Hen egg vitelline membrane after 28 days of storage at 20°C compared with 4°C

Storage temperature affects how quickly the egg vitelline membrane loses its mechanical strength. This comparison sets membranes from eggs kept for 28 days at room temperature (20°C) against membranes from eggs kept for the same time at 4°C. Each sample pools the washed, freeze-dried membranes of four eggs.

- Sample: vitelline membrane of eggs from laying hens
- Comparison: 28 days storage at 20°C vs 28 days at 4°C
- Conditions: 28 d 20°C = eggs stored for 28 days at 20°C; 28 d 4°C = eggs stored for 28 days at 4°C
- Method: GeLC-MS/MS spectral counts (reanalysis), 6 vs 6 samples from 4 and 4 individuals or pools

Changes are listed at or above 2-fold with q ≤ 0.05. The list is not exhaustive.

Of 154 proteins tested, 2 were higher and 5 lower in “28 d 20°C” than in “28 d 4°C”.

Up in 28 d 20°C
Ig-like domain-containing protein (A0A8V0XHB9): 2.6x; Ovocleidin-17 (OC17): 2.4x.

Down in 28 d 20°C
Tenascin (TNC): 6.6x; Serpin family E member 2 (SERPINE2): 3.8x; Cochlin (COCH): 3.3x; Soluble scavenger receptor cysteine-rich domain-containing protein SSC5D (CD163L): 2.8x; Ovocalyxin-32 (OCX32): 2x.

At the warmer temperature, tenascin, serpin E2 and cochlin are lower, and so are a soluble scavenger receptor cysteine-rich protein and ovocalyxin-32. Ovocleidin-17 and an immunoglobulin-like protein are higher. These are spectral-count estimates, so small folds are imprecise.